## Cbx1 – Chromobox protein homolog 1, Mus musculus (entries 1 to 196 of 393)

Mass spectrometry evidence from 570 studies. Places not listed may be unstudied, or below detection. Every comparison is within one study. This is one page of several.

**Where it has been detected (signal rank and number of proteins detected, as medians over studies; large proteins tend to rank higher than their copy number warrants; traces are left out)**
  orthotopic ovarian tumor  rank 110 of 930 (1 study)
  skeletal muscle endothelial cells  rank 120 of 810 (1 study)
  retinal progenitor cells  rank 330 of 4700 (1 study)
  bone marrow pro/pre-B cells  rank 310 of 4200 (1 study)
  pluripotent stem cells  rank 410 of 7000 (1 study)
  heart endothelial cells  rank 140 of 820 (1 study)
  cortical GFP-negative cells  rank 330 of 3900 (2 studies, 300 to 360)
  ovary  rank 490 of 6900 (2 studies, 360 to 630)
  CGR8 cells  rank 480 of 6000 (1 study)
  mIMCD-3 cells  rank 480 of 5100 (2 studies, 300 to 660)
  microglia  rank 530 of 6000 (9 studies, middle half 460 to 960)
  colon epithelium (Mus musculus with Citrobacter rodentium)  rank 550 of 6300 (1 study)
  thymus  rank 630 of 7900 (2 studies, 480 to 780)
  MEF cells  rank 510 of 5100 (1 study)
  lung endothelial cells  rank 220 of 900 (1 study)
  splenic CD4+ T cells  rank 310 of 1700 (1 study)
  hematopoietic progenitor cells  rank 630 of 6600 (1 study)
  pancreatic cancer organoids  rank 560 of 5100 (1 study)
  cultured microglia  rank 660 of 7000 (1 study)
  CD4+ T cells  rank 620 of 6100 (9 studies, middle half 540 to 910)
  spermatocytes  rank 700 of 7000 (1 study)
  small cell lung cancer cells  rank 640 of 5700 (1 study)
  forebrain excitatory neurons  rank 580 of 4700 (1 study)
  glomerulus  rank 620 of 5100 (4 studies, 280 to 1600)
  naive CD8+ T cells  rank 590 of 4700 (2 studies, 420 to 770)
  large intestine  rank 750 of 7300 (1 study)
  oocytes and preimplantation embryos  rank 480 of 2600 (1 study)
  splenic red pulp macrophages  rank 760 of 6400 (1 study)
  pancreatic cancer cells  rank 820 of 7100 (1 study)
  B cells  rank 780 of 6000 (3 studies, 440 to 2000)
  spleen B cells  rank 770 of 5900 (2 studies, 490 to 1000)
  LSK hematopoietic stem and progenitor cells  rank 420 of 1500 (1 study)
  small intestine  rank 850 of 6000 (2 studies, 490 to 1200)
  pre-B cells  rank 600 of 3000 (2 studies, 150 to 1100)
  muscle stem cells  rank 870 of 5900 (2 studies, 620 to 1100)
  natural killer cells  rank 780 of 4600 (2 studies, 550 to 1000)
  forebrain  rank 1000 of 7600 (1 study)
  kidney glomerulus  rank 1100 of 8800 (1 study)
  preMegE bone marrow progenitors  rank 770 of 4200 (1 study)
  Hoxb8-FL cells  rank 610 of 2600 (1 study)
  hematopoietic stem cells  rank 480 of 1500 (3 studies, 440 to 5400)
  marginal zone B cells  rank 870 of 4900 (1 study)
  splenic marginal zone B cells  rank 880 of 4900 (1 study)
  LM3 cells  rank 960 of 5800 (1 study)
  IMG microglial cells  rank 1100 of 7700 (2 studies, 490 to 1700)
  blood basophils  rank 780 of 3700 (1 study)
  T cells  rank 910 of 5100 (4 studies, 700 to 2800)
  sublingual gland  rank 800 of 3900 (1 study)
  fetal liver HSPCs  rank 790 of 3800 (1 study)
  cortical neurons (Mus musculus with West Nile virus)  rank 900 of 4800 (1 study)
  embryonic stem cells  rank 930 of 4900 (24 studies, middle half 690 to 1200)
  somites  rank 1200 of 7500 (1 study)
  leukemia stem cells  rank 1000 of 6100 (2 studies, 980 to 1100)
  round spermatids  rank 1000 of 6100 (2 studies)
  posterior presomitic mesoderm  rank 1200 of 7400 (1 study)
  E0771 cells  rank 1100 of 6000 (1 study)
  GT1-7 cells  rank 900 of 4200 (1 study)
  seminal vesicle  rank 330 of 560 (1 study)
  gastruloids  rank 990 of 5000 (1 study)
  cochlea  rank 540 of 1500 (1 study)
  anterior presomitic mesoderm  rank 1200 of 7500 (1 study)
  spleen T cells  rank 810 of 3300 (1 study)
  cerebral microvessels  rank 680 of 2300 (1 study)
  J774A.1 cells  rank 1100 of 5900 (1 study)
  retina  rank 800 of 3100 (11 studies, middle half 640 to 940)
  neural progenitor cells  rank 700 of 2400 (3 studies, 540 to 1300)
  C2C12 myoblasts  rank 600 of 1700 (1 study)
  Pfa1 cells  rank 920 of 4100 (1 study)
  lymph node T cells  rank 1200 of 7000 (1 study)
  gonadal adipose tissue  rank 1200 of 6400 (1 study)
  Hepa 1-6 cells  rank 1200 of 6100 (2 studies, 630 to 1700)
  bone marrow stromal cells  rank 430 of 800 (1 study)
  neural stem cells  rank 960 of 4000 (3 studies, 800 to 1100)
  cortical cultures (Mus musculus with Human alphaherpesvirus 1)  rank 980 of 4100 (1 study)
  cortical cultures  rank 790 of 2700 (2 studies, 440 to 1100)
  Neuro-2a cells  rank 1100 of 5200 (4 studies, 540 to 1400)
  renal proximal tubule cells  rank 700 of 2000 (1 study)
  CD8+ T cells  rank 1300 of 6500 (14 studies, middle half 1200 to 1800)
  diaphragm  rank 1200 of 6100 (1 study)
  small intestine epithelium  rank 1100 of 4900 (1 study)
  preCFU-E bone marrow progenitors  rank 1100 of 4400 (1 study)
  Paneth cells  rank 1100 of 4600 (1 study)
  blood myeloid cells  rank 1300 of 6000 (1 study)
  submandibular gland  rank 1000 of 3900 (1 study)
  bone marrow neutrophils  rank 1000 of 4000 (3 studies, 840 to 2800)
  rod photoreceptors  rank 540 of 1100 (1 study)
  activated B cells  rank 1500 of 7800 (2 studies, 1400 to 1600)
  head  rank 1300 of 5800 (1 study)
  stomach  rank 1500 of 7700 (3 studies, 1400 to 1600)
  Paneth cells (Mus musculus with Salmonella enterica)  rank 1100 of 4600 (1 study)
  visceral adipose tissue  rank 1400 of 6300 (2 studies, 770 to 1900)
  hepatocytes  rank 1400 of 6600 (3 studies, 780 to 3700)
  spinal cord stem cell cultures  rank 1200 of 4900 (1 study)
  subcutaneous adipose tissue  rank 1300 of 6200 (2 studies, 690 to 2000)
  LLC cells  rank 1300 of 5500 (1 study)
  macrophages  rank 1300 of 5500 (2 studies, 1100 to 1400)
  intestinal organoids  rank 1200 of 4600 (3 studies, 640 to 1700)
  kidney medullary cells  rank 1100 of 4200 (1 study)
  hepatoma cells  rank 1600 of 8600 (1 study)
  primary myoblasts  rank 1300 of 5000 (2 studies, 960 to 1600)
  intestinal epithelial cells  rank 1500 of 7300 (1 study)
  intestine  rank 1400 of 6000 (4 studies, 910 to 1600)
  blood progenitor cells  rank 1600 of 8300 (1 study)
  spleen  rank 1400 of 6300 (12 studies, middle half 740 to 2200)
  γδT17 cells  rank 1400 of 6100 (1 study)
  glomeruli  rank 1800 of 9700 (1 study)
  RAW264.7 cells  rank 1300 of 5100 (4 studies, 1200 to 2500)
  cancer-associated fibroblasts  rank 1400 of 5500 (1 study)
  lung tumor  rank 1200 of 4400 (1 study)
  iKras PDAC cells  rank 1300 of 5100 (1 study)
  mammary tumor cells  rank 980 of 2800 (2 studies, 610 to 1400)
  superior mesenteric artery  rank 930 of 2400 (1 study)
  liver-recruited macrophages  rank 1300 of 4600 (1 study)
  pancreatic epithelial cells  rank 1400 of 5400 (1 study)
  induced regulatory T cells  rank 1200 of 3800 (1 study)
  MutuDC cells  rank 1500 of 6400 (1 study)
  podocytes  rank 1400 of 5500 (2 studies)
  glomerular endothelial cells  rank 1200 of 4000 (1 study)
  lung  rank 1500 of 5700 (17 studies, middle half 980 to 2400)
  cortical projection neurons  rank 740 of 1400 (1 study)
  brain endothelial cells  rank 1200 of 3700 (6 studies, 200 to 1700)
  abscess interface (Mus musculus with Staphylococcus aureus)  rank 930 of 2200 (1 study)
  peritoneal macrophages  rank 1700 of 6800 (1 study)
  calvarial osteoblasts  rank 1400 of 4800 (1 study)
  skin fibroblasts  rank 1500 of 5400 (1 study)
  skin  rank 1500 of 5500 (2 studies, 1300 to 1700)
  cardiac endothelial cells  rank 940 of 2100 (1 study)
  Hoxb8 progenitor cells  rank 1400 of 4800 (1 study)
  mesangial cells  rank 1200 of 3500 (1 study)
  BMA3.1A7 cells  rank 1500 of 5500 (1 study)
  lineage-negative bone marrow cells  rank 1300 of 4000 (1 study)
  granulosa cells  rank 1200 of 3200 (1 study)
  MII oocytes  rank 1500 of 5200 (3 studies, 1300 to 2300)
  AML cells  rank 1600 of 5600 (1 study)
  C2C12 myotubes  rank 1600 of 5400 (2 studies, 1300 to 1900)
  mini-oocytes  rank 1700 of 6000 (1 study)
  colon (Mus musculus with Citrobacter rodentium)  rank 1500 of 4700 (1 study)
  blastocyst  rank 1500 of 4400 (3 studies, 740 to 1900)
  alveolar type 2 cells  rank 1400 of 3700 (1 study)
  spinal cord macrophages  rank 2000 of 8400 (1 study)
  jejunum  rank 1800 of 6700 (2 studies, 1300 to 2400)
  bone marrow  rank 1500 of 4400 (4 studies, 1100 to 3200)
  back skin  rank 1400 of 3600 (1 study)
  MH22a cells  rank 1800 of 6300 (1 study)
  peritoneal exudate cells  rank 1600 of 4700 (1 study)
  EpH4 cells  rank 980 of 1800 (1 study)
  cerebellum  rank 1800 of 5700 (8 studies, middle half 1100 to 2200)
  gonadal white adipocytes  rank 2100 of 7600 (1 study)
  late 2-cell embryo  rank 1700 of 5200 (2 studies, 1600 to 1800)
  paw skin  rank 2000 of 6900 (2 studies, 1700 to 2300)
  NIH-3T3 cells  rank 1600 of 4600 (8 studies, middle half 950 to 1900)
  spinal cord neural stem cells  rank 1800 of 5400 (1 study)
  alveolar macrophages  rank 1500 of 4000 (1 study)
  cortical neurons  rank 1800 of 5800 (6 studies, 380 to 3800)
  thoracic aorta  rank 2200 of 7900 (1 study)
  colon crypt stem cells  rank 980 of 1600 (1 study)
  testis  rank 1800 of 5200 (7 studies, 710 to 2900)
  tenocytes  rank 1900 of 6200 (1 study)
  dentate gyrus granule cell layer  rank 1500 of 3700 (1 study)
  BV-2 cells  rank 2000 of 6200 (3 studies, 1100 to 2500)
  NSC-34 cells  rank 2000 of 6300 (1 study)
  colon absorptive progenitor cells  rank 1000 of 1600 (1 study)
  CLU177 cells  rank 1600 of 4100 (1 study)
  Ba/F3 cells  rank 1800 of 4900 (3 studies, 1100 to 1800)
  femur  rank 2000 of 6200 (1 study)
  heart left ventricle  rank 1600 of 4000 (2 studies, 1100 to 2100)
  AML12 cells  rank 1700 of 4100 (3 studies, 1400 to 2200)
  late 1-cell embryo  rank 1900 of 5200 (2 studies, 1800 to 2000)
  circle of Willis  rank 1700 of 4000 (1 study)
  tail tendon  rank 1300 of 2300 (1 study)
  spermatogonia  rank 2100 of 5900 (2 studies, 910 to 3200)
  colon  rank 1600 of 3700 (10 studies, middle half 1200 to 1900)
  skeletal muscle  rank 1800 of 4600 (5 studies, 760 to 3000)
  immortalized bone marrow-derived macrophages  rank 1900 of 5100 (3 studies, 1100 to 2800)
  Pfa1 embryonic fibroblasts  rank 1200 of 1900 (1 study)
  8-cell embryo  rank 1700 of 3900 (2 studies, 1400 to 2000)
  forepaw  rank 1600 of 3500 (1 study)
  Hoxb8-derived macrophages  rank 2000 of 5100 (2 studies, 1800 to 2100)
  bone marrow-derived macrophages  rank 2200 of 6100 (9 studies, middle half 1900 to 2500)
  pancreas  rank 2400 of 7400 (2 studies, 2200 to 2600)
  C2C12 cells  rank 2200 of 6100 (2 studies)
  oocytes  rank 1700 of 3700 (3 studies, 980 to 2100)
  Y1 cells  rank 1700 of 3400 (1 study)
  embryonic fibroblasts  rank 2000 of 5100 (22 studies, middle half 1600 to 2600)
  bone marrow monocytes  rank 1800 of 4100 (1 study)
  B16 cells  rank 2100 of 5600 (1 study)
  embryo  rank 2100 of 5400 (2 studies)
  TtT/GF cells  rank 1300 of 2000 (1 study)
  2-cell embryo  rank 1400 of 2200 (1 study)
  lens  rank 1600 of 3100 (2 studies, 1200 to 2000)
  subcutaneous white adipose tissue  rank 2300 of 6100 (3 studies, 1000 to 3600)
  prostate  rank 1600 of 3100 (2 studies, 1500 to 1700)
  kidney  rank 2200 of 5900 (15 studies, middle half 1400 to 2500)
  forearm bone  rank 2400 of 6400 (1 study)
  embryonic cerebral cortex  rank 2300 of 6200 (2 studies, 2200 to 2500)
  pelvis  rank 2300 of 6100 (1 study)